## petA (Cytochrome f) in Oryza sativa

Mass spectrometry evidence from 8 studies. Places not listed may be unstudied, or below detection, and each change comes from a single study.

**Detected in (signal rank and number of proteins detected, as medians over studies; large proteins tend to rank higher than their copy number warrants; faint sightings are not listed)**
leaf	rank 120 of 6200 (5 studies, 76 to 200)
seedling	rank 170 of 4200 (1 study)
shoot	rank 260 of 4300 (1 study)
shoot (Oryza sativa with Rhizoctonia solani)	rank 280 of 4300 (1 study)
leaf (Oryza sativa with Schizotetranychus oryzae)	rank 160 of 510 (1 study)
seed	rank 2500 of 6000 (1 study)

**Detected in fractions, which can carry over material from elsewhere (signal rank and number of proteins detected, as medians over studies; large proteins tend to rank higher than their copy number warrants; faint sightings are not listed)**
chloroplasts, membranes	rank 20 of 440 (1 study)
shoot, extracellular vesicles (Oryza sativa with Rhizoctonia solani)	rank 110 of 3300 (1 study)
shoot, extracellular vesicles	rank 190 of 3900 (1 study)

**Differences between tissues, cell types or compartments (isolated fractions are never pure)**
Oryza sativa | seed vs leaf | 14× lower (n=3)